# NCU01767 – Phophatase 2C family protein, Neurospora crassa [F5HHC3]

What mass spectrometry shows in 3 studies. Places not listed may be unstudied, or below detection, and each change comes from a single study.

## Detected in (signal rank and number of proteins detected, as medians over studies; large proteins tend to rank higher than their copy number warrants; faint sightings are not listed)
- conidia	no. 610 of 3600 (1 study)
- mycelium	no. 780 of 3600 (1 study)
- cultured cells	no. 1000 of 3200 (2 studies)